# Adenosine deaminase (CECR1) in Gallus gallus

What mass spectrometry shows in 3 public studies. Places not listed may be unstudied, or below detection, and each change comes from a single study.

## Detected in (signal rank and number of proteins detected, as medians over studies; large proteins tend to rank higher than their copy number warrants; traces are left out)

- DT40 cells [no. 3700 of 6100 (1 study)]
- bursa of Fabricius (Gallus gallus with Reticuloendotheliosis virus) [no. 3800 of 5600 (1 study)]

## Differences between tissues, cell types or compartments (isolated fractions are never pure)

- migrasomes (collagen) vs cell body [Gallus gallus embryo cells]: 2.4x higher (n=3)
- migrasomes (trypsin) vs cell body [Gallus gallus embryo cells]: 2x higher (n=2)